Protein composition of mock-infected human iPSC-derived neural stem cells (rows 1–374 of 1499)

Neural stem cells were derived from human induced pluripotent stem cells and grown either as flat monolayers or as free-floating neurospheres. These cultures were mock-infected, serving as uninfected controls for cells exposed to Zika or dengue virus. Whole-cell lysates were analysed by label-free data-independent mass spectrometry.

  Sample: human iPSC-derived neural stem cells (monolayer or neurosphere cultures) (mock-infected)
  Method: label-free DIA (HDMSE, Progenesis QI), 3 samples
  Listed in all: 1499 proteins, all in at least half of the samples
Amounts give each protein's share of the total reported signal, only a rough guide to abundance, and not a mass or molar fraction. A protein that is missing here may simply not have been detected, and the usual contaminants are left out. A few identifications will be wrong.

1. ACTG1/ACTB/DSG1/… – Actin, cytoplasmic 2 | 4.2%
2. GAPDH – Glyceraldehyde-3-phosphate dehydrogenase | 2.1%
3. H4C1 – Histone H4 | 1.8%
4. GPNMB – Transmembrane glycoprotein NMB | 1.6%
5. CRABP1 – Cellular retinoic acid-binding protein 1 | 1.5%
6. UBB/UBC/UBA52 – Polyubiquitin-B | 1.4%
7. VIM – Vimentin | 1.1%
8. TUBB – Tubulin beta chain | 0.93%
9. HNRNPK – Heterogeneous nuclear ribonucleoprotein K | 0.69%
10. HSPA8/BBS5 – Heat shock cognate 71 kDa protein | 0.69%
11. NPM1 – Nucleophosmin | 0.68%
12. MAP1B – Microtubule-associated protein 1B | 0.62%
13. MIF – Macrophage migration inhibitory factor | 0.59%
14. HNRNPUL1 – Heterogeneous nuclear ribonucleoprotein U-like protein 1 | 0.58%
15. HSP90AB1 – Heat shock protein HSP 90-beta | 0.58%
16. H1-2/H1-3/H1-1 – Histone H1.2 | 0.58%
17. CFL1 – Cofilin-1 | 0.56%
18. TUBB3 – Tubulin beta-3 chain | 0.56%
19. ENO1 – Alpha-enolase | 0.54%
20. TPI1 – Triosephosphate isomerase | 0.53%
21. LDHB – L-lactate dehydrogenase B chain | 0.53%
22. PPIA – Peptidyl-prolyl cis-trans isomerase A | 0.51%
23. CKB/CCDC169 – Creatine kinase B-type | 0.51%
24. PFN1 – Profilin-1 | 0.5%
25. RPS3A – Small ribosomal subunit protein eS1 | 0.5%
26. TMSB4X – Thymosin beta-4 | 0.5%
27. LMNB1 – Lamin-B1 | 0.48%
28. HNRNPA2B1 – Heterogeneous nuclear ribonucleoproteins A2/B1 | 0.48%
29. PKM – Pyruvate kinase PKM | 0.48%
30. PRDX2 – Peroxiredoxin-2 | 0.47%
31. SET/SETSIP – Protein SET | 0.47%
32. TALDO1 – Transaldolase | 0.46%
33. TUBB2A – Tubulin beta-2A chain | 0.45%
34. AHCYL1 – S-adenosylhomocysteine hydrolase-like protein 1 | 0.44%
35. SEC61A1 – Protein transport protein Sec61 subunit alpha isoform 1 | 0.44%
36. YWHAZ – 14-3-3 protein zeta/delta | 0.44%
37. ACTBL2 – Beta-actin-like protein 2 | 0.42%
38. RPS4X – Small ribosomal subunit protein eS4, X isoform | 0.4%
39. HNRNPU – Heterogeneous nuclear ribonucleoprotein U | 0.39%
40. CALM2/CALM1/CALM3 – Calmodulin-2 | 0.38%
41. PRDX1 – Peroxiredoxin-1 | 0.37%
42. HNRNPA1/HNRNPA1L2 – Heterogeneous nuclear ribonucleoprotein A1 | 0.37%
43. H3C15 – Histone H3.2 | 0.36%
44. HSP90AA1/HSP90AA2P – Heat shock protein HSP 90-alpha | 0.36%
45. PTMA – Prothymosin alpha | 0.35%
46. RPLP2 – Large ribosomal subunit protein P2 | 0.34%
47. HSPE1 – 10 kDa heat shock protein, mitochondrial | 0.34%
48. RAN – GTP-binding nuclear protein Ran | 0.34%
49. EEF2 – Elongation factor 2 | 0.33%
50. ALDOA – Fructose-bisphosphate aldolase A | 0.32%
51. MRTO4 – mRNA turnover protein 4 homolog | 0.32%
52. PGK1 – Phosphoglycerate kinase 1 | 0.31%
53. H3-3A – Histone H3.3 | 0.31%
54. GSTP1 – Glutathione S-transferase P | 0.3%
55. TUBB2B – Tubulin beta-2B chain | 0.3%
56. AARS1 – Alanine--tRNA ligase, cytoplasmic | 0.29%
57. CCT4 – T-complex protein 1 subunit delta | 0.28%
58. HSPD1 – 60 kDa heat shock protein, mitochondrial | 0.28%
59. H3C1 – Histone H3.1 | 0.28%
60. YWHAE – 14-3-3 protein epsilon | 0.27%
61. H2AC14/H2AC11/H2AC7/… – Histone H2A type 1-J | 0.27%
62. CALR – Calreticulin | 0.27%
63. HSPA5 – Endoplasmic reticulum chaperone BiP | 0.26%
64. VARS1 – Valine--tRNA ligase | 0.26%
65. DPYSL2 – Dihydropyrimidinase-related protein 2 | 0.26%
66. HSPA4L – Heat shock 70 kDa protein 4L | 0.25%
67. DPYSL5 – Dihydropyrimidinase-related protein 5 | 0.25%
68. MDH2 – Malate dehydrogenase, mitochondrial | 0.25%
69. H2AC21 – Histone H2A type 2-B | 0.25%
70. SRRT – Serrate RNA effector molecule homolog | 0.25%
71. RPL12 – Large ribosomal subunit protein uL11 | 0.24%
72. ATP5F1B – ATP synthase F(1) complex subunit beta, mitochondrial | 0.24%
73. DDOST – Dolichyl-diphosphooligosaccharide--protein glycosyltransferase 48 kDa subunit | 0.24%
74. ACLY – ATP-citrate synthase | 0.23%
75. DUSP9 – Dual specificity protein phosphatase 9 | 0.23%
76. DHX9 – ATP-dependent RNA helicase A | 0.23%
77. DECR1 – 2,4-dienoyl-CoA reductase [(3E)-enoyl-CoA-producing], mitochondrial | 0.23%
78. PRKDC – DNA-dependent protein kinase catalytic subunit | 0.22%
79. NASP – Nuclear autoantigenic sperm protein | 0.22%
80. CANX – Calnexin | 0.22%
81. H1-5 – Histone H1.5 | 0.22%
82. FLNA – Filamin-A | 0.22%
83. GDI2 – Rab GDP dissociation inhibitor beta | 0.22%
84. NME2 – Nucleoside diphosphate kinase B | 0.22%
85. HSP90B1 – Endoplasmin | 0.22%
86. TKT – Transketolase | 0.22%
87. SEPTIN14 – Septin-14 | 0.22%
88. UBA1 – Ubiquitin-like modifier-activating enzyme 1 | 0.21%
89. RPLP1 – Large ribosomal subunit protein P1 | 0.21%
90. TUBA1C – Tubulin alpha-1C chain | 0.21%
91. RACK1 – Small ribosomal subunit protein RACK1 | 0.21%
92. SMARCD1 – SWI/SNF-related matrix-associated actin-dependent regulator of chromatin subfamily D member 1 | 0.21%
93. PAICS – Bifunctional phosphoribosylaminoimidazole carboxylase/phosphoribosylaminoimidazole succinocarboxamide synthetase | 0.21%
94. SUMO3/SUMO2/SUMO4 – Small ubiquitin-related modifier 3 | 0.2%
95. ATP5F1A – ATP synthase F(1) complex subunit alpha, mitochondrial | 0.2%
96. PCDHGB4 – Protocadherin gamma-B4 | 0.2%
97. PTBP1 – Polypyrimidine tract-binding protein 1 | 0.2%
98. MARCKS – Myristoylated alanine-rich C-kinase substrate | 0.2%
99. THTPA – Thiamine-triphosphatase | 0.2%
100. ANKRD11 – Ankyrin repeat domain-containing protein 11 | 0.2%
101. NES/ARHGEF11/INPP5B/… – Nestin | 0.19%
102. RPSA – Small ribosomal subunit protein uS2 | 0.19%
103. H1-6 – Histone H1t | 0.19%
104. RPL7/SLC43A3 – Large ribosomal subunit protein uL30 | 0.19%
105. H3-4 – Histone H3.1t | 0.19%
106. RPS2 – Small ribosomal subunit protein uS5 | 0.19%
107. MARCKSL1 – MARCKS-related protein | 0.19%
108. EIF4A1 – Eukaryotic initiation factor 4A-I | 0.19%
109. STMN1 – Stathmin | 0.19%
110. NAP1L1 – Nucleosome assembly protein 1-like 1 | 0.18%
111. FASN – Fatty acid synthase | 0.18%
112. PRPF8 – Pre-mRNA-processing-splicing factor 8 | 0.18%
113. ANP32A/ANP32D – Acidic leucine-rich nuclear phosphoprotein 32 family member A | 0.18%
114. VCP – Transitional endoplasmic reticulum ATPase | 0.18%
115. OLA1 – Obg-like ATPase 1 | 0.18%
116. PGD – 6-phosphogluconate dehydrogenase, decarboxylating | 0.18%
117. ANXA2/ANXA2P2 – Annexin A2 | 0.18%
118. RPS18 – Small ribosomal subunit protein uS13 | 0.18%
119. RPL26 – Large ribosomal subunit protein uL24 | 0.17%
120. MYH10 – Myosin-10 | 0.17%
121. RPS3 – Small ribosomal subunit protein uS3 | 0.17%
122. FUBP1 – Far upstream element-binding protein 1 | 0.17%
123. PSME2 – Proteasome activator complex subunit 2 | 0.17%
124. PDIA3 – Protein disulfide-isomerase A3 | 0.17%
125. SEC14L6 – SEC14-like protein 6 | 0.17%
126. PYGB – Glycogen phosphorylase, brain form | 0.17%
127. AHCY – Adenosylhomocysteinase | 0.17%
128. SUGCT – Succinyl-CoA:glutarate CoA-transferase | 0.17%
129. HSPA9 – Stress-70 protein, mitochondrial | 0.16%
130. PSMD3 – 26S proteasome non-ATPase regulatory subunit 3 | 0.16%
131. PI4KA/PI4KAP1 – Phosphatidylinositol 4-kinase alpha | 0.16%
132. NCL – Nucleolin | 0.16%
133. NACA/NACA4P – Nascent polypeptide-associated complex subunit alpha, muscle-specific form | 0.16%
134. HNRNPL – Heterogeneous nuclear ribonucleoprotein L | 0.16%
135. HNRNPH1 – Heterogeneous nuclear ribonucleoprotein H | 0.16%
136. KPNB1 – Importin subunit beta-1 | 0.16%
137. XRCC6 – X-ray repair cross-complementing protein 6 | 0.16%
138. HNRNPM – Heterogeneous nuclear ribonucleoprotein M | 0.16%
139. ILF2 – Interleukin enhancer-binding factor 2 | 0.16%
140. PEBP1 – Phosphatidylethanolamine-binding protein 1 | 0.16%
141. PGAM1 – Phosphoglycerate mutase 1 | 0.15%
142. H2BC18/H2BC5/H2BC4/… – Histone H2B type 2-F | 0.15%
143. PSAT1 – Phosphoserine aminotransferase | 0.15%
144. TCP1 – T-complex protein 1 subunit alpha | 0.15%
145. PTGES3 – Prostaglandin E synthase 3 | 0.15%
146. MYL6 – Myosin light polypeptide 6 | 0.15%
147. PPIB – Peptidyl-prolyl cis-trans isomerase B | 0.15%
148. HMGB1 – High mobility group protein B1 | 0.15%
149. KIAA1614 – Uncharacterized protein KIAA1614 | 0.15%
150. CCDC180 – Coiled-coil domain-containing protein 180 | 0.15%
151. HYOU1 – Hypoxia up-regulated protein 1 | 0.14%
152. RPS5/NF2 – Small ribosomal subunit protein uS7 | 0.14%
153. SNRPD1 – Small nuclear ribonucleoprotein Sm D1 | 0.14%
154. GMFB – Glia maturation factor beta | 0.14%
155. PGM2 – Phosphopentomutase | 0.14%
156. SFPQ – Splicing factor, proline- and glutamine-rich | 0.14%
157. RPS6 – Small ribosomal subunit protein eS6 | 0.14%
158. PPP2R1A – Serine/threonine-protein phosphatase 2A 65 kDa regulatory subunit A alpha isoform | 0.14%
159. RPS6KA6 – Ribosomal protein S6 kinase alpha-6 | 0.14%
160. HNRNPD – Heterogeneous nuclear ribonucleoprotein D0 | 0.14%
161. TBCA – Tubulin-specific chaperone A | 0.14%
162. IGF2BP1 – Insulin-like growth factor 2 mRNA-binding protein 1 | 0.14%
163. RPS16 – Small ribosomal subunit protein uS9 | 0.13%
164. DHFR – Dihydrofolate reductase | 0.13%
165. CYB5B – Cytochrome b5 type B | 0.13%
166. FLT1 – Vascular endothelial growth factor receptor 1 | 0.13%
167. FSCN1 – Fascin | 0.13%
168. STIP1 – Stress-induced-phosphoprotein 1 | 0.13%
169. MATR3 – Matrin-3 | 0.13%
170. HNRNPR – Heterogeneous nuclear ribonucleoprotein R | 0.13%
171. PCNA – Proliferating cell nuclear antigen | 0.13%
172. YWHAQ – 14-3-3 protein theta | 0.13%
173. ARF3/ARF1/ARF6 – ADP-ribosylation factor 3 | 0.13%
174. FKBP4 – Peptidyl-prolyl cis-trans isomerase FKBP4 | 0.13%
175. TRIM28 – Transcription intermediary factor 1-beta | 0.12%
176. SRSF1 – Serine/arginine-rich splicing factor 1 | 0.12%
177. SERPINH1 – Serpin H1 | 0.12%
178. PDIA6 – Protein disulfide-isomerase A6 | 0.12%
179. VPS18 – Vacuolar protein sorting-associated protein 18 homolog | 0.12%
180. RPS10/RPS10P5 – Small ribosomal subunit protein eS10 | 0.12%
181. PHB1 – Prohibitin 1 | 0.12%
182. RPS15A – Small ribosomal subunit protein uS8 | 0.12%
183. SNRPA – U1 small nuclear ribonucleoprotein A | 0.12%
184. TTBK1 – Tau-tubulin kinase 1 | 0.12%
185. RPL14 – Large ribosomal subunit protein eL14 | 0.12%
186. LDHC – L-lactate dehydrogenase C chain | 0.12%
187. RAB8A/RAB3B – Ras-related protein Rab-8A | 0.12%
188. KHSRP – Far upstream element-binding protein 2 | 0.12%
189. MTHFD1 – C-1-tetrahydrofolate synthase, cytoplasmic | 0.12%
190. YWHAB/SFN – 14-3-3 protein beta/alpha | 0.12%
191. HUWE1 – E3 ubiquitin-protein ligase HUWE1 | 0.12%
192. SNRNP200 – U5 small nuclear ribonucleoprotein 200 kDa helicase | 0.12%
193. PAFAH1B3 – Platelet-activating factor acetylhydrolase IB subunit alpha1 | 0.12%
194. PCBP1 – Poly(rC)-binding protein 1 | 0.12%
195. RPL30 – Large ribosomal subunit protein eL30 | 0.12%
196. SF1 – Splicing factor 1 | 0.12%
197. RPS12 – Small ribosomal subunit protein eS12 | 0.11%
198. IMPDH2 – Inosine-5'-monophosphate dehydrogenase 2 | 0.11%
199. KHDRBS1 – KH domain-containing, RNA-binding, signal transduction-associated protein 1 | 0.11%
200. TPM4 – Tropomyosin alpha-4 chain | 0.11%
201. HNRNPC/HNRNPCL2/HNRNPCL3/… – Heterogeneous nuclear ribonucleoproteins C1/C2 | 0.11%
202. VDAC1 – Non-selective voltage-gated ion channel VDAC1 | 0.11%
203. SAR1A – Small COPII coat GTPase SAR1A | 0.11%
204. COTL1 – Coactosin-like protein | 0.11%
205. EIF4A3 – Eukaryotic initiation factor 4A-III | 0.11%
206. WDR82 – WD repeat-containing protein 82 | 0.11%
207. CAPZB – F-actin-capping protein subunit beta | 0.11%
208. ALDH7A1 – Alpha-aminoadipic semialdehyde dehydrogenase | 0.11%
209. ANXA6 – Annexin A6 | 0.11%
210. TUBB1 – Tubulin beta-1 chain | 0.11%
211. RPS13 – Small ribosomal subunit protein uS15 | 0.11%
212. RPL7A – Large ribosomal subunit protein eL8 | 0.11%
213. VCL – Vinculin | 0.11%
214. PCBP2 – Poly(rC)-binding protein 2 | 0.11%
215. MDH1 – Malate dehydrogenase, cytoplasmic | 0.11%
216. SNRPD3 – Small nuclear ribonucleoprotein Sm D3 | 0.11%
217. CALD1 – Caldesmon | 0.11%
218. SNRPD2 – Small nuclear ribonucleoprotein Sm D2 | 0.1%
219. PSMA7 – Proteasome subunit alpha type-7 | 0.1%
220. CLTC – Clathrin heavy chain 1 | 0.1%
221. ATP5ME – ATP synthase F(0) complex subunit e, mitochondrial | 0.1%
222. RPL4 – Large ribosomal subunit protein uL4 | 0.1%
223. PRDX5 – Peroxiredoxin-5, mitochondrial | 0.1%
224. SOD1 – Superoxide dismutase [Cu-Zn] | 0.1%
225. NONO – Non-POU domain-containing octamer-binding protein | 0.1%
226. MAP2 – Microtubule-associated protein 2 | 0.1%
227. KRT8 – Keratin, type II cytoskeletal 8 | 0.1%
228. ACTN2 – Alpha-actinin-2 | 0.1%
229. AK1 – Adenylate kinase isoenzyme 1 | 0.1%
230. HSPA4 – Heat shock 70 kDa protein 4 | 0.1%
231. RPL23 – Large ribosomal subunit protein uL14 | 0.1%
232. RPL18 – Large ribosomal subunit protein eL18 | 0.1%
233. CCT3 – T-complex protein 1 subunit gamma | 0.1%
234. IMMT – MICOS complex subunit MIC60 | 0.1%
235. EEF1G – Elongation factor 1-gamma | 0.1%
236. XRCC5 – X-ray repair cross-complementing protein 5 | 0.099%
237. CHD3 – Chromodomain-helicase-DNA-binding protein 3 | 0.099%
238. FUS – RNA-binding protein FUS | 0.099%
239. RPS8 – Small ribosomal subunit protein eS8 | 0.099%
240. ACAT2 – Acetyl-CoA acetyltransferase, cytosolic | 0.099%
241. EEF1B2 – Elongation factor 1-beta | 0.099%
242. CYP4F22 – Ultra-long-chain fatty acid omega-hydroxylase | 0.099%
243. RPL24 – Large ribosomal subunit protein eL24 | 0.099%
244. MSH2 – DNA mismatch repair protein Msh2 | 0.099%
245. HNRNPAB – Heterogeneous nuclear ribonucleoprotein A/B | 0.098%
246. SATB2 – DNA-binding protein SATB2 | 0.098%
247. API5 – Apoptosis inhibitor 5 | 0.098%
248. UBE2D3/UBE2D2/UBE2D4 – Ubiquitin-conjugating enzyme E2 D3 | 0.098%
249. CRMP1 – Dihydropyrimidinase-related protein 1 | 0.097%
250. YBX1/YBX2/LIN28B – Y-box-binding protein 1 | 0.097%
251. HNRNPA3 – Heterogeneous nuclear ribonucleoprotein A3 | 0.097%
252. ANXA5 – Annexin A5 | 0.097%
253. HNRNPH3 – Heterogeneous nuclear ribonucleoprotein H3 | 0.096%
254. RBMX – RNA-binding motif protein, X chromosome | 0.096%
255. CCT7 – T-complex protein 1 subunit eta | 0.096%
256. WARS1 – Tryptophan--tRNA ligase, cytoplasmic | 0.096%
257. RPL22 – Large ribosomal subunit protein eL22 | 0.095%
258. MCM2 – DNA replication licensing factor MCM2 | 0.095%
259. DNM1L – Dynamin-1-like protein | 0.095%
260. CCT8 – T-complex protein 1 subunit theta | 0.095%
261. CCT2 – T-complex protein 1 subunit beta | 0.094%
262. PHGDH – D-3-phosphoglycerate dehydrogenase | 0.094%
263. PARK7 – Parkinson disease protein 7 | 0.094%
264. G6PD – Glucose-6-phosphate 1-dehydrogenase | 0.094%
265. CAP1/CAP2 – Adenylyl cyclase-associated protein 1 | 0.093%
266. RPL5 – Large ribosomal subunit protein uL18 | 0.093%
267. SRSF7 – Serine/arginine-rich splicing factor 7 | 0.092%
268. SRP9 – Signal recognition particle 9 kDa protein | 0.092%
269. ENKD1 – Enkurin domain-containing protein 1 | 0.092%
270. CCT6A – T-complex protein 1 subunit zeta | 0.092%
271. UBE2L3 – Ubiquitin-conjugating enzyme E2 L3 | 0.092%
272. CSTB – Cystatin-B | 0.092%
273. RPS19 – Small ribosomal subunit protein eS19 | 0.091%
274. NXN – Nucleoredoxin | 0.091%
275. YAP1 – Transcriptional coactivator YAP1 | 0.091%
276. RANBP1 – Ran-specific GTPase-activating protein | 0.091%
277. SRSF3 – Serine/arginine-rich splicing factor 3 | 0.09%
278. RPL35 – Large ribosomal subunit protein uL29 | 0.09%
279. HNRNPA0 – Heterogeneous nuclear ribonucleoprotein A0 | 0.09%
280. SGTA – Small glutamine-rich tetratricopeptide repeat-containing protein alpha | 0.09%
281. ACTN4 – Alpha-actinin-4 | 0.089%
282. FKBP10 – Peptidyl-prolyl cis-trans isomerase FKBP10 | 0.089%
283. TUBB4A – Tubulin beta-4A chain | 0.089%
284. RPS20 – Small ribosomal subunit protein uS10 | 0.089%
285. HMGN2 – Non-histone chromosomal protein HMG-17 | 0.089%
286. MYH9 – Myosin-9 | 0.089%
287. PSMB6 – Proteasome subunit beta type-6 | 0.088%
288. SERBP1 – SERPINE1 mRNA-binding protein 1 | 0.088%
289. IDH2 – Isocitrate dehydrogenase [NADP], mitochondrial | 0.087%
290. CLCC1 – Chloride channel CLIC-like protein 1 | 0.087%
291. STRBP – Spermatid perinuclear RNA-binding protein | 0.086%
292. PRDX6 – Peroxiredoxin-6 | 0.085%
293. CAPZA1 – F-actin-capping protein subunit alpha-1 | 0.085%
294. ARHGDIA – Rho GDP-dissociation inhibitor 1 | 0.085%
295. SPTAN1 – Spectrin alpha chain, non-erythrocytic 1 | 0.085%
296. TRAP1 – Heat shock protein 75 kDa, mitochondrial | 0.085%
297. RPL17 – Large ribosomal subunit protein uL22 | 0.085%
298. KATNAL2 – Katanin p60 ATPase-containing subunit A-like 2 | 0.085%
299. EEF1D – Elongation factor 1-delta | 0.084%
300. COPA – Coatomer subunit alpha | 0.084%
301. SARNP – SAP domain-containing ribonucleoprotein | 0.084%
302. MCM4 – DNA replication licensing factor MCM4 | 0.084%
303. UBE2D1 – Ubiquitin-conjugating enzyme E2 D1 | 0.084%
304. RAB6A – Ras-related protein Rab-6A | 0.083%
305. PRKCSH – Glucosidase 2 subunit beta | 0.083%
306. SLC25A3 – Solute carrier family 25 member 3 | 0.082%
307. TPM3 – Tropomyosin alpha-3 chain | 0.082%
308. LAMP1 – Lysosome-associated membrane glycoprotein 1 | 0.081%
309. PSAP – Prosaposin | 0.081%
310. ZNHIT2 – Zinc finger HIT domain-containing protein 2 | 0.081%
311. RPLP0 – Large ribosomal subunit protein uL10 | 0.081%
312. RPL28 – Large ribosomal subunit protein eL28 | 0.08%
313. UCHL1 – Ubiquitin carboxyl-terminal hydrolase isozyme L1 | 0.08%
314. EEF1A1P5 – Putative elongation factor 1-alpha-like 3 | 0.08%
315. PCBP3 – Poly(rC)-binding protein 3 | 0.079%
316. RPS7 – Small ribosomal subunit protein eS7 | 0.079%
317. STOX1 – Storkhead-box protein 1 | 0.079%
318. SRI – Sorcin | 0.078%
319. IDH1 – Isocitrate dehydrogenase [NADP] cytoplasmic | 0.078%
320. SAFB2 – Scaffold attachment factor B2 | 0.078%
321. RTCB – RNA-splicing ligase RtcB homolog | 0.078%
322. ILF3 – Interleukin enhancer-binding factor 3 | 0.077%
323. BLTP3A – Bridge-like lipid transfer protein family member 3A | 0.077%
324. ADH5 – Alcohol dehydrogenase class-3 | 0.077%
325. CBX5 – Chromobox protein homolog 5 | 0.076%
326. H2AX/H2AC1 – Histone H2AX | 0.076%
327. SPTBN1 – Spectrin beta chain, non-erythrocytic 1 | 0.076%
328. RPL3 – Large ribosomal subunit protein uL3 | 0.076%
329. RAD23B/RAD23A – UV excision repair protein RAD23 homolog B | 0.075%
330. DBN1 – Drebrin | 0.075%
331. MACROH2A1 – Core histone macro-H2A.1 | 0.075%
332. FAU – Ubiquitin-like FUBI-ribosomal protein eS30 fusion protein | 0.075%
333. CPNE1 – Copine-1 | 0.074%
334. DDX17 – Probable ATP-dependent RNA helicase DDX17 | 0.074%
335. MAP4 – Microtubule-associated protein 4 | 0.074%
336. YWHAG – 14-3-3 protein gamma | 0.073%
337. PSMD11 – 26S proteasome non-ATPase regulatory subunit 11 | 0.073%
338. RPS17 – Small ribosomal subunit protein eS17 | 0.073%
339. GPC6/GPC4 – Glypican-6 | 0.073%
340. RPS9 – Small ribosomal subunit protein uS4 | 0.072%
341. ATIC – Bifunctional purine biosynthesis protein ATIC | 0.072%
342. PARP1 – Poly [ADP-ribose] polymerase 1 | 0.072%
343. AKR1B1 – Aldo-keto reductase family 1 member B1 | 0.072%
344. GLO1 – Lactoylglutathione lyase | 0.072%
345. PGRMC1 – Membrane-associated progesterone receptor component 1 | 0.072%
346. DYNC1H1 – Cytoplasmic dynein 1 heavy chain 1 | 0.072%
347. RPL29 – Large ribosomal subunit protein eL29 | 0.071%
348. CNDP2 – Cytosolic non-specific dipeptidase | 0.071%
349. RPL6 – Large ribosomal subunit protein eL6 | 0.071%
350. P4HB – Protein disulfide-isomerase | 0.071%
351. RPL11 – Large ribosomal subunit protein uL5 | 0.071%
352. RHOA/RHOB – Transforming protein RhoA | 0.071%
353. GANAB – Neutral alpha-glucosidase AB | 0.071%
354. UBE2V1 – Ubiquitin-conjugating enzyme E2 variant 1 | 0.071%
355. STRAP – Serine-threonine kinase receptor-associated protein | 0.071%
356. BASP1 – Brain acid soluble protein 1 | 0.07%
357. UBE2N/UBE2NL – Ubiquitin-conjugating enzyme E2 N | 0.07%
358. ST13/ST13P5 – Hsc70-interacting protein | 0.07%
359. EIF3I – Eukaryotic translation initiation factor 3 subunit I | 0.07%
360. DPYSL4 – Dihydropyrimidinase-related protein 4 | 0.07%
361. CSE1L – Exportin-2 | 0.07%
362. PA2G4 – Proliferation-associated protein 2G4 | 0.07%
363. RPL13 – Large ribosomal subunit protein eL13 | 0.07%
364. GSK3B – Glycogen synthase kinase-3 beta | 0.069%
365. FDPS – Farnesyl pyrophosphate synthase | 0.069%
366. SNRPE – Small nuclear ribonucleoprotein E | 0.069%
367. LCP1 – Plastin-2 | 0.069%
368. NPC2 – NPC intracellular cholesterol transporter 2 | 0.069%
369. PTMS – Parathymosin | 0.069%
370. SYCP2L – Synaptonemal complex protein 2-like | 0.068%
371. HADHB – Trifunctional enzyme subunit beta, mitochondrial | 0.068%
372. PTBP2 – Polypyrimidine tract-binding protein 2 | 0.068%
373. DHX15 – ATP-dependent RNA helicase DHX15 | 0.068%
374. UTS2 – Urotensin-2 | 0.068%

Besides glycolytic enzymes, histones and cytoskeletal proteins, the most abundant proteins include vimentin, CRABP1, MAP1B, beta-III tubulin and brain-type creatine kinase, consistent with neural progenitor cells beginning to express neuronal features. The samples pool monolayer and neurosphere cultures, which may differ in composition.